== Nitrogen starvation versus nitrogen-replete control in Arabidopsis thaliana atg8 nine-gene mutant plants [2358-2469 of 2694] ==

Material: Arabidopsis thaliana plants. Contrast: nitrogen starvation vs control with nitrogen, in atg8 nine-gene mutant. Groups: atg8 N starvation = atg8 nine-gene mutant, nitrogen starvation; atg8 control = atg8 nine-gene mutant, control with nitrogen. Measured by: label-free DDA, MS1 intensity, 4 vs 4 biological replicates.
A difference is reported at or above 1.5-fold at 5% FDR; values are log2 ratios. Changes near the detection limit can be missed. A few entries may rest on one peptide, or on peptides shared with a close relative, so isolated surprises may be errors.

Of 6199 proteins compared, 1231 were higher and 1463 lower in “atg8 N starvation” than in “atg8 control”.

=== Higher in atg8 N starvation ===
Gene name,Protein name,Log2 fold change,q
At1g53430,Probable LRR receptor-like serine/threonine-protein kinase At1g53430,+0.6,0.009
KIN14A,Kinesin-like protein KIN-14A,+0.6,0.008
At5g06120,ARM repeat superfamily protein,+0.6,0.02
At1g64930,"cytochrome P450, family 87, subfamily A, polypeptide 7",+0.6,0.03
At2g32240,PAMP-INDUCED COILED COIL,+0.6,2e-06
AHL19,AT-hook motif nuclear-localized protein 19,+0.6,0.007
At5g08100,Isoaspartyl peptidase/L-asparaginase 1,+0.6,0.001
CBR2,NADH-cytochrome b5 reductase-like protein,+0.6,3e-06
SNF4,Sucrose nonfermenting 4-like protein,+0.6,0.0002
GRIP,Protein GRIP,+0.6,0.001
At3g24170,"Glutathione reductase, cytosolic",+0.6,3e-06
UBC5,Ubiquitin-conjugating enzyme E2 5,+0.6,0.005
DCD,"Bifunctional D-cysteine desulfhydrase/1-aminocyclopropane-1-carboxylate deaminase, mitochondrial",+0.6,4e-05
PUB13,U-box domain-containing protein 13,+0.6,0.002
ASK4,SKP1-like protein 4,+0.6,0.007
At5g57460,TPLATE complex muniscin-like,+0.6,0.0003
SEC13B,Protein transport protein SEC13 homolog B,+0.6,8e-05
AT5G38530.1,tryptophan synthase beta type 2,+0.6,9e-06
At1g76760,"Thioredoxin Y1, chloroplastic",+0.6,0.002
At4g09670,Uncharacterized oxidoreductase At4g09670,+0.6,2e-05
VSR7,Vacuolar-sorting receptor 7,+0.6,0.003
ALF4,Aberrant root formation protein 4,+0.6,0.0005
At4g06599,Ubiquitin-like domain-containing CTD phosphatase,+0.6,0.01
RPT3,26S proteasome regulatory subunit 6B homolog,+0.6,1e-05
PLDALPHA1,Phospholipase D alpha 1,+0.6,5e-06
PRMT14,Probable histone-arginine methyltransferase 1.4,+0.6,0.003
BHLH78,Transcription factor bHLH78,+0.6,0.004
TIC32,"Short-chain dehydrogenase TIC 32, chloroplastic",+0.6,0.0008
At2g43620,Endochitinase At2g43620,+0.6,0.03
At3g07640,(thale cress) hypothetical protein,+0.6,0.0007
RABA5D,Ras-related protein RABA5d,+0.6,0.0001
AT5G56350.1,,+0.6,9e-06
BSL1,Serine/threonine-protein phosphatase BSL1,+0.6,0.0001
At1g21080,At1g21080/T22I11_9,+0.6,0.0001
MES3,Methylesterase 3,+0.6,0.0001
At3g14780,Callose synthase,+0.6,0.008
At1g42480,TLR4 regulator/MIR-interacting MSAP protein,+0.6,0.001
DHAPRD,"Glycerol-3-phosphate dehydrogenase [NAD(+)] 1, chloroplastic",+0.6,0.03
RGP5,Probable UDP-arabinopyranose mutase 5,+0.6,9e-06
AT2G42450.1,,+0.6,0.04
RABA1D,Ras-related protein RABA1d,+0.6,0.002
At3g19240,DEFECTIVE EMBRYO AND MERISTEMS 2,+0.6,0.006
LRK10L-1.4,LEAF RUST 10 DISEASE-RESISTANCE LOCUS RECEPTOR-LIKE PROTEIN KINASE-like 1.4,+0.6,0.01
PBD2,Proteasome subunit beta type-2-B,+0.6,6e-06
At1g03350,BSD domain-containing protein,+0.6,0.0003
HINT1,Adenylylsulfatase HINT1,+0.6,6e-05
AXL1,NEDD8-activating enzyme E1 regulatory subunit AXL,+0.6,0.004
AAE13,Malonate--CoA ligase,+0.6,0.0003
MRN1,Marneral synthase,+0.6,0.04
GPA1,Guanine nucleotide-binding protein alpha-1 subunit,+0.6,0.02
HSP70-3,Heat shock 70 kDa protein 3,+0.6,2e-05
TPP2,Tripeptidyl-peptidase 2,+0.6,3e-06
At1g02335,Germin-like protein subfamily 2 member 2,+0.6,0.002
SCL30,Serine/arginine-rich SC35-like splicing factor SCL30,+0.6,0.03
SLY1,SEC1 family transport protein SLY1,+0.6,0.0001
AP4M,AP-4 complex subunit mu,+0.6,3e-05

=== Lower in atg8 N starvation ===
Symbol,Name,Log2 fold change,q
FTRC,"Ferredoxin-thioredoxin reductase catalytic chain, chloroplastic",-0.8,0.0001
EML1,Protein EMSY-LIKE 1,-0.8,0.003
At2g40660,"Nucleic acid-binding, OB-fold-like protein",-0.8,2e-07
At3g04820,Pseudouridine synthase family protein,-0.8,0.0003
TIC56,"Protein TIC 56, chloroplastic",-0.8,0.004
PREP2,"Presequence protease 2, chloroplastic/mitochondrial",-0.8,0.0001
AT5G17170.1,enhancer of sos3-1,-0.8,0.009
At3g58140,"Phenylalanine--tRNA ligase, chloroplastic/mitochondrial",-0.8,3e-06
HOL1,Thiocyanate methyltransferase 1,-0.8,1e-05
At5g44550,CASP-like protein 1B1,-0.8,0.02
At5g28350,"Quinoprotein amine dehydrogenase, beta chain-like RIC1-like guanyl-nucleotide exchange factor",-0.8,0.03
At1g27090,(thale cress) hypothetical protein,-0.8,8e-05
At2g44640,Expressed protein,-0.8,0.0001
TIM10,Mitochondrial import inner membrane translocase subunit TIM10,-0.8,0.001
At1g36320,Uncharacterized protein,-0.8,0.008
G6PD1,"Glucose-6-phosphate 1-dehydrogenase 1, chloroplastic",-0.8,0.0001
AT2G30200.1,"EMBRYO DEFECTIVE 3147, malonyl CoA-ACP malonyltransferase",-0.8,6e-06
At5g52970,"Thylakoid lumenal 15.0 kDa protein 2, chloroplastic",-0.8,0.0002
PIP2-7,Aquaporin PIP2-7,-0.8,0.02
At4g29690,At4g29690,-0.8,0.003
PMEI7,Pectinesterase inhibitor 7,-0.8,0.004
CAR10,Protein C2-DOMAIN ABA-RELATED 10,-0.8,0.0002
MSR4,"Peptide methionine sulfoxide reductase A4, chloroplastic",-0.8,2e-05
AT5G17270.1,,-0.8,0.002
BUB3.1,Mitotic checkpoint protein BUB3.1,-0.8,0.04
RPL7AB,Large ribosomal subunit protein eL8y,-0.8,0.03
At2g16595,Translocon-associated protein subunit alpha,-0.8,0.01
AT1G51400.1,,-0.8,0.002
NSN1,Guanine nucleotide-binding protein-like NSN1,-0.8,0.002
ABCI7,"Protein ABCI7, chloroplastic",-0.8,0.02
RNR2A,Ribonucleoside-diphosphate reductase small chain A,-0.8,0.0007
DAP,"LL-diaminopimelate aminotransferase, chloroplastic",-0.8,1e-06
At4g01990,"Pentatricopeptide repeat-containing protein At4g01990, mitochondrial",-0.8,0.0007
At3g02220,Small acidic-like protein,-0.8,0.007
CID6,Polyadenylate-binding protein-interacting protein 6,-0.8,0.002
PIP1-2,Aquaporin PIP1-2,-0.8,0.004
NFYC4,Nuclear transcription factor Y subunit C-4,-0.8,0.005
CML20,Probable calcium-binding protein CML20,-0.8,2e-05
PSAG,"Photosystem I reaction center subunit V, chloroplastic",-0.8,8e-05
At4g01870,TolB protein-like protein,-0.8,0.001
PIP2-2,Aquaporin PIP2-2,-0.8,0.01
At1g23180,ARM repeat superfamily protein,-0.8,0.0003
KAS,"3-oxoacyl-[acyl-carrier-protein] synthase, mitochondrial",-0.8,0.04
AT1G15140.1,FERREDOXIN-NADP(+) OXIDOREDUCTASE -LIKE,-0.8,1e-05
CSD3,Superoxide dismutase [Cu-Zn] 3,-0.8,0.005
At2g36835,(thale cress) hypothetical protein,-0.8,0.005
At1g58270,Expressed protein,-0.8,0.001
CPK1,Calcium-dependent protein kinase 1,-0.8,0.001
DRP1C,Phragmoplastin DRP1C,-0.8,0.0007
At2g38770,"MOS4-ASSOCIATED COMPLEX 7, EMBRYO DEFECTIVE 2765",-0.8,0.0002
PRXIID,Peroxiredoxin-2D,-0.8,0.002
RPL19C,Large ribosomal subunit protein eL19y,-0.8,0.02
At2g41150,Plant/protein,-0.8,0.05
PSBR,"Photosystem II 10 kDa polypeptide, chloroplastic",-0.8,0.0009
SHM3,"Serine hydroxymethyltransferase 3, chloroplastic",-0.8,1e-06
AED3,Aspartyl protease AED3,-0.8,3e-05